## C17orf49, Chromosome 17 open reading frame 49, Chlorocebus sabaeus

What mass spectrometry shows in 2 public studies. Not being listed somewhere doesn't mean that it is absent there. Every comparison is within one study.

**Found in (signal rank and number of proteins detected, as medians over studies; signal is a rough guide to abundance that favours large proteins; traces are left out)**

- Vero E6 cells [#2400 of 6100 (1 study)]
- Vero E6 cells (Chlorocebus sabaeus with Severe acute respiratory syndrome coronavirus 2) [#2500 of 6100 (1 study)]
- COS-7 cells [#5500 of 7900 (1 study)]